Title: PDXK (Pyridoxal kinase), Oryctolagus cuniculus [G1U2B5]

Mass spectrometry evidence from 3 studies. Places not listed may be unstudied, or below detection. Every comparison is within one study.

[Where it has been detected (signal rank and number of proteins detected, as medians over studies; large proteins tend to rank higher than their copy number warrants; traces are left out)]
  seminal plasma; #320 of 460 (1 study)
  heart left ventricle; #2100 of 4300 (1 study)

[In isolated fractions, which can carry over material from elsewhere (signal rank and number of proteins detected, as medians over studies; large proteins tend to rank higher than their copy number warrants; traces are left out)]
  brain, extracellular vesicles; #400 of 1600 (1 study)